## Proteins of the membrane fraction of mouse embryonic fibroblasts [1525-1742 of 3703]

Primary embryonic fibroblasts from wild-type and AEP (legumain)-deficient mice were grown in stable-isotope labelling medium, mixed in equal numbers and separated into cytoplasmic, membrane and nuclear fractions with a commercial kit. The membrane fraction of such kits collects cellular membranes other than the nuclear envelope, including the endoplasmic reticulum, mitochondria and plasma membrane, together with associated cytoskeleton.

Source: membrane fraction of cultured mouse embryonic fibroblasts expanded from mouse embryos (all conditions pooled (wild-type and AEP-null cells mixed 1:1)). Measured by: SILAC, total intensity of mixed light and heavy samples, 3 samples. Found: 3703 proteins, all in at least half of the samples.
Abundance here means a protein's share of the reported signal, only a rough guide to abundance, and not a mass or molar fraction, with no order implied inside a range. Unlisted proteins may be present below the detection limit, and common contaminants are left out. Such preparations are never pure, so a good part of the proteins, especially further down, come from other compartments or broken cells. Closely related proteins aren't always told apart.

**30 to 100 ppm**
Abat – 4-aminobutyrate aminotransferase, mitochondrial
Adsl – Adenylosuccinate lyase
Akap9 – A-kinase anchor protein 9
Aldh6a1 – Methylmalonate-semialdehyde/malonate-semialdehyde dehydrogenase [acylating], mitochondrial
Alyref/Alyref2 – THO complex subunit 4
Ap2s1 – AP-2 complex subunit sigma
Api5 – Apoptosis inhibitor 5
Apool – MICOS complex subunit Mic27
App – Amyloid-beta precursor protein
Arf5 – ADP-ribosylation factor 5
Arfgef2 – Brefeldin A-inhibited guanine nucleotide-exchange protein 2
Arhgef1 – Rho guanine nucleotide exchange factor 1
Arl6ip1 – ADP-ribosylation factor-like protein 6-interacting protein 1
Arln – Sarcoplasmic/endoplasmic reticulum calcium ATPase regulator ARLN
Armc10 – Armadillo repeat-containing protein 10
Atad3a – ATPase family AAA domain-containing protein 3A
B3glct – Beta-1,3-glucosyltransferase
Bag3 – BAG family molecular chaperone regulator 3
Ccdc124 – Coiled-coil domain-containing protein 124
Ccdc93 – Coiled-coil domain-containing protein 93
Cdv3 – Protein CDV3
Cops2 – COP9 signalosome complex subunit 2
Cops5 – COP9 signalosome complex subunit 5
Cops7a – COP9 signalosome complex subunit 7a
Cops8 – COP9 signalosome complex subunit 8
Copz2 – Coatomer subunit zeta-2
Coq9 – Ubiquinone biosynthesis protein COQ9, mitochondrial
Cotl1 – Coactosin-like protein
Cox5b – Cytochrome c oxidase subunit 5B, mitochondrial
Cpne3 – Copine-3
Crip2 – Cysteine-rich protein 2
Csnk2a2 – Casein kinase II subunit alpha'
Csrp1 – Cysteine and glycine-rich protein 1
Cul4a – Cullin-4A
Dag1 – Dystroglycan 1
Dctn3 – Dynactin subunit 3
Ddx46 – Probable ATP-dependent RNA helicase DDX46
Dock1 – Dedicator of cytokinesis protein 1
Eci2 – Enoyl-CoA delta isomerase 2
Eif2b5 – Translation initiation factor eIF2B subunit epsilon
Elac2 – Zinc phosphodiesterase ELAC protein 2
Eloc – Elongin-C
Emc3 – ER membrane protein complex subunit 3
Emc7 – Endoplasmic reticulum membrane protein complex subunit 7
Epdr1 – Mammalian ependymin-related protein 1
Erap1 – Endoplasmic reticulum aminopeptidase 1
Erlec1 – Endoplasmic reticulum lectin 1
Fads3 – Fatty acid desaturase 3
Fam98a – Protein FAM98A
Fkbp8 – Peptidyl-prolyl cis-trans isomerase FKBP8
Fubp1 – Far upstream element-binding protein 1
Gcc2 – GRIP and coiled-coil domain-containing protein 2
Glo1 – Lactoylglutathione lyase
Golga3 – Golgin subfamily A member 3
Gosr2 – Golgi SNAP receptor complex member 2
Gpx8 – Probable glutathione peroxidase 8
Gsk3b – Glycogen synthase kinase-3 beta
Gtf2f2 – General transcription factor IIF subunit 2
Gys1 – Glycogen [starch] synthase, muscle
H2ac25/Hist1h2af/H2ac15/… – Histone H2A type 3
Hist1h2bp/H2bc7/H2bc14/… – Histone H2B type 1-P
Hmgb2 – High mobility group protein B2
Hmgcl – Hydroxymethylglutaryl-CoA lyase, mitochondrial
Htatip2 – Protein HTATIP2
Igfbp7 – Insulin-like growth factor-binding protein 7
Isoc2a – Isochorismatase domain-containing protein 2A
Itga3 – Integrin alpha-3
Itpr2 – Inositol 1,4,5-trisphosphate-gated calcium channel ITPR2
Kank2 – KN motif and ankyrin repeat domain-containing protein 2
Kgd4 – Alpha-ketoglutarate dehydrogenase component 4
Khsrp – Far upstream element-binding protein 2
Lamtor3 – Ragulator complex protein LAMTOR3
Ldah – Lipid droplet-associated hydrolase
Lin7c – Protein lin-7 homolog C
Lmf2 – Lipase maturation factor 2
Lrrc47 – Leucine-rich repeat-containing protein 47
Lsm12 – Protein LSM12
Lxn – Latexin
Lypla1 – Acyl-protein thioesterase 1
Maob – Amine oxidase [flavin-containing] B
Mapk14 – Mitogen-activated protein kinase 14
Mbnl2 – Muscleblind-like protein 2
Mmgt1 – ER membrane protein complex subunit 5
Mrpl46 – Large ribosomal subunit protein mL46
Mrps2 – Small ribosomal subunit protein uS2m
Mrps26 – Small ribosomal subunit protein mS26
Mrps35 – Small ribosomal subunit protein mS35
Mrps7 – Small ribosomal subunit protein uS7m
Mtarc2 – Mitochondrial amidoxime reducing component 2
Mtpn – Myotrophin
Myo1b – Unconventional myosin-Ib
Naa50 – N-alpha-acetyltransferase 50
Napg – Gamma-soluble NSF attachment protein
Ndufa2 – NADH dehydrogenase [ubiquinone] 1 alpha subcomplex subunit 2
Ndufb7 – NADH dehydrogenase [ubiquinone] 1 beta subcomplex subunit 7
Ndufs7 – NADH dehydrogenase [ubiquinone] iron-sulfur protein 7, mitochondrial
Nipsnap1 – Protein NipSnap homolog 1
Nrbp1 – Nuclear receptor-binding protein
Nucks1 – Nuclear ubiquitous casein and cyclin-dependent kinase substrate 1
Nudt19 – Acyl-coenzyme A diphosphatase NUDT19
Oxsr1 – Serine/threonine-protein kinase OSR1
P4ha3 – Prolyl 4-hydroxylase subunit alpha-3
Pdap1 – 28 kDa heat- and acid-stable phosphoprotein
Pdhx – Pyruvate dehydrogenase protein X component, mitochondrial
Pgam5 – Serine/threonine-protein phosphatase PGAM5, mitochondrial
Plbd2 – Putative phospholipase B-like 2
Pld3 – 5'-3' exonuclease PLD3
Plekhf1 – Pleckstrin homology domain-containing family F member 1
Plxdc2 – Plexin domain-containing protein 2
Ppfia1 – Ppfia1 protein
Ppm1g – Protein phosphatase 1G
Ppp3ca – Protein phosphatase 3 catalytic subunit alpha
Prmt5 – Protein arginine N-methyltransferase 5
Prpf8 – Pre-mRNA-processing-splicing factor 8
Psme1 – Proteasome activator complex subunit 1
Ptges2 – Prostaglandin E synthase 2
Pvr – Poliovirus receptor
Rab32 – Ras-related protein Rab-32
Rabac1 – Prenylated Rab acceptor protein 1
Rcc2 – Protein RCC2
Rnmt – mRNA cap guanine-N(7) methyltransferase
Rps28 – Small ribosomal subunit protein eS28
Sdf2 – Stromal cell-derived factor 2
Sec24a – Protein transport protein Sec24A
Selenof – Selenoprotein F
Selenon – Selenoprotein N
Selenos – Selenoprotein S
Sgta – Small glutamine-rich tetratricopeptide repeat-containing protein alpha
Sil1 – Nucleotide exchange factor SIL1
Skic3 – Superkiller complex protein 3
Slc1a4 – Neutral amino acid transporter A
Slc25a1 – Tricarboxylate transport protein, mitochondrial
Slc39a7 – Zinc transporter SLC39A7
Slc6a6 – Sodium- and chloride-dependent taurine transporter
Snrpa1 – U2 small nuclear ribonucleoprotein A'
Snrpd1 – Small nuclear ribonucleoprotein Sm D1
Snx18 – Sorting nexin-18
Soat1 – Sterol O-acyltransferase 1
Specc1 – Cytospin-B
Spryd4 – SPRY domain-containing protein 4
Sri – Sorcin
Srrm1 – Serine/arginine repetitive matrix protein 1
Srsf7 – Serine/arginine-rich splicing factor 7
Sumf2 – Inactive C-alpha-formylglycine-generating enzyme 2
Tjp1 – Tight junction protein 1
Tmed1 – Transmembrane emp24 domain-containing protein 1
Tmem33 – Transmembrane protein 33
Tmf1 – TATA element modulatory factor
Trnt1 – CCA tRNA nucleotidyltransferase 1, mitochondrial
Tsn – Translin
Ttn – Titin
Ube2j1 – Ubiquitin-conjugating enzyme E2 J1
Ube2k – Ubiquitin-conjugating enzyme E2 K
Ubqln1 – Ubiquilin-1
Ufsp2 – Ufm1-specific protease 2
Uqcrq – Cytochrome b-c1 complex subunit 8
Wfs1 – Wolframin
Yif1a – Protein YIF1A
Yipf5 – Protein YIPF5
Ythdf3 – YTH domain-containing family protein 3

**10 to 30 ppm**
Abcb10 – ATP-binding cassette sub-family B member 10, mitochondrial
Arih1 – E3 ubiquitin-protein ligase ARIH1
Arl8b – ADP-ribosylation factor-like protein 8B
Atp6v1c1 – V-type proton ATPase subunit C 1
Cux1 – Protein CASP
Cybc1 – Cytochrome b-245 chaperone 1
Cyrib – CYFIP-related Rac1 interactor B
Dazap1 – DAZ-associated protein 1
Dcps – m7GpppX diphosphatase
Derl1 – Derlin-1
Dnaja3 – DnaJ homolog subfamily A member 3, mitochondrial
Exoc4 – Exocyst complex component 4
F3 – Tissue factor
Fkbp2 – Peptidyl-prolyl cis-trans isomerase FKBP2
Fzd7 – Frizzled-7
Gclm – Glutamate--cysteine ligase regulatory subunit
Golgb1 – Golgin B1
Gpt2 – Alanine aminotransferase 2
Gsta4 – Glutathione S-transferase A4
Gulp1 – PTB domain-containing engulfment adapter protein 1
Ier3ip1 – Immediate early response 3-interacting protein 1
Marchf5 – E3 ubiquitin-protein ligase MARCHF5
Mrpl13 – Large ribosomal subunit protein uL13m
Mrpl37 – Large ribosomal subunit protein mL37
Mrpl4 – Large ribosomal subunit protein uL4m
Mtnd5 – NADH-ubiquinone oxidoreductase chain 5
Ndufa11 – NADH dehydrogenase [ubiquinone] 1 alpha subcomplex subunit 11
Ndufb6 – NADH dehydrogenase [ubiquinone] 1 beta subcomplex subunit 6
Necap2 – Adaptin ear-binding coat-associated protein 2
Osbpl8 – Oxysterol-binding protein-related protein 8
Palm – Paralemmin-1
Pam16 – Mitochondrial import inner membrane translocase subunit TIM16
Papss1 – Bifunctional 3'-phosphoadenosine 5'-phosphosulfate synthase 1
Psme2 – Proteasome activator complex subunit 2
Rab9a – Ras-related protein Rab-9A
Rap1a – Ras-related protein Rap-1A
Rbms2 – RNA-binding motif, single-stranded-interacting protein 2
Rhot1 – Mitochondrial Rho GTPase 1
Rpa1 – Replication protein A 70 kDa DNA-binding subunit
Rpap3 – RNA polymerase II-associated protein 3
Rps27 – Small ribosomal subunit protein eS27
Rragc – Ras-related GTP-binding protein C
Sart3 – Spliceosome associated factor 3, U4/U6 recycling protein
Sh3bgrl – Adapter Sh3bgrl
Snrpa – U1 small nuclear ribonucleoprotein A
Snx27 – Sorting nexin-27
Stbd1 – Starch-binding domain-containing protein 1
Synj2bp – Synaptojanin-2-binding protein
Tcea1 – Transcription elongation factor A protein 1
Thumpd1 – THUMP domain-containing protein 1
Tom1 – Target of Myb1 membrane trafficking protein
Tpd52 – Tumor protein D52
Uap1l1 – UDP-N-acetylhexosamine pyrophosphorylase-like protein 1
Usp47 – Ubiquitin carboxyl-terminal hydrolase 47
Usp7 – Ubiquitin carboxyl-terminal hydrolase 7
Vps28 – Vacuolar protein sorting-associated protein 28 homolog
Vta1 – Vacuolar protein sorting-associated protein VTA1 homolog
Zfpl1 – Zinc finger protein-like 1